== 8-HEPE ==

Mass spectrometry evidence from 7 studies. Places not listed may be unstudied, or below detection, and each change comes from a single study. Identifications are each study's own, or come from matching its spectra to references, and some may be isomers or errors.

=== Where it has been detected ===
blood serum (Mus musculus); 3 studies
heart (Mus musculus); 1 study
blood plasma (Mus musculus); 1 study
lung (Mus musculus); 1 study
colon (Rattus norvegicus); 1 study
blood plasma (Rattus norvegicus); 1 study

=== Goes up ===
blood plasma of male F344 Pirc rats; EPA-FFA vs control diet: 11x (n=7)
blood plasma of male F344 Pirc rats; low-dose TP-252 vs control diet: 20x (n=7)
blood plasma of male F344 Pirc rats; high-dose TP-252 vs control diet: 25x (n=7)
blood plasma of male F344 Pirc rats; high-dose TP-252 plus naproxen vs control diet: 20x (n=7)
tumor-adjacent normal colon of male F344 Pirc rats; EPA-FFA vs control diet: 5.6x (n=7)
tumor-adjacent normal colon of male F344 Pirc rats; low-dose TP-252 vs control diet: 11x (n=7)
tumor-adjacent normal colon of male F344 Pirc rats; high-dose TP-252 vs control diet: 36x (n=7)
tumor-adjacent normal colon of male F344 Pirc rats; high-dose TP-252 plus naproxen vs control diet: 21x (n=7)